## smo-1 – Small ubiquitin-related modifier in Caenorhabditis elegans [P55853]

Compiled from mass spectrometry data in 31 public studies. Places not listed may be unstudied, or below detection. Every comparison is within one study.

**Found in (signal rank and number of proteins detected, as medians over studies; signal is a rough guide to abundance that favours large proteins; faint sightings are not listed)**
  adult worm: rank 260 of 2100 (1 study)
  whole body: rank 400 of 5100 (8 studies, middle half 310 to 690)
  embryo: rank 260 of 1900 (1 study)
  whole organism: rank 380 of 3800 (7 studies, 110 to 670)
  L4 larva: rank 420 of 3800 (2 studies, 270 to 580)
  gonad: rank 550 of 2500 (1 study)
  whole animal: rank 770 of 4700 (4 studies, 500 to 880)
  germline: rank 370 of 720 (1 study)
  larva: rank 810 of 3300 (1 study)
  young adult: rank 1000 of 5200 (2 studies, 410 to 1700)
  dauer larva: rank 930 of 3100 (1 study)
  gravid adult: rank 1100 of 3400 (1 study)
  intestine: rank 900 of 2100 (1 study)
  whole worm: rank 800 of 1400 (1 study)

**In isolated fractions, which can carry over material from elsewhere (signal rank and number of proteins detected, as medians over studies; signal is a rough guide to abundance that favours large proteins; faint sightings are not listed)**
  whole-animal lysate, soluble fraction: rank 310 of 4000 (1 study)
  larva, soluble fraction: rank 150 of 790 (1 study)
  L4 larva, mitochondria: rank 810 of 5900 (1 study)

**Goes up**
  insoluble protein aggregates from Caenorhabditis elegans | day 6 vs day 0, wild type | 1.5× (n=3)
  whole adult C. elegans worms | day 5 vs day 1 of adulthood, wild type | 2.4× (n=4)
  whole adult C. elegans worms | daf-2(e1370) vs wild type, both at day 15 of adulthood | 2.7× (n=4)
  whole 4-day-old adult Caenorhabditis elegans EG1285 unc-47p::GFP GABAergic reporter worms | 200 µg/mL silica nanoparticles vs water mock control | 1.6× (n=6)

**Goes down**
  single whole adult Caenorhabditis elegans worms | adult day 5 vs adult day 1 | 1.7× (n=11)
  whole day 5 adult Caenorhabditis elegans worms | rpn-6 RNAi vs empty vector RNAi | 1.7× (n=3)

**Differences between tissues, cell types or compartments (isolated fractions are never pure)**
  Caenorhabditis elegans | gonad vs intestine, single-worm tissue | 2.1× higher (n=6)
  Caenorhabditis elegans | gonad vs intestine, tissue pooled from five worms | 3.8× higher (n=4)
  Caenorhabditis elegans | gonad vs intestine | 5× higher (n=3)

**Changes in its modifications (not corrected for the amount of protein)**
  K16 ubiquitination (diGly remnant on lysine) (P55853): whole day-5 adult Caenorhabditis elegans worms | rpn-6 RNAi vs empty-vector RNAi | 2.1× lower (n=3)